Title: Yersinia pestis Histidine biosynthesis bifunctional protein HisB (hisB)

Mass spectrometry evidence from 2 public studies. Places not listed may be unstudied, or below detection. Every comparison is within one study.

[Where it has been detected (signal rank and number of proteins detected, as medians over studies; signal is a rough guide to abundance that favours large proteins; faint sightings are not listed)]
- cultured cells	rank 760 of 1600 (1 study)
- flea proventriculus (Yersinia pestis with Xenopsylla cheopis)	rank 860 of 1300 (1 study)

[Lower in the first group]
- hdfR deletion vs wild type, grown at 21 °C, in Yersinia pestis KIM10+ grown in LB broth at 21 °C to mid-exponential phase: 1.6-fold (n=5)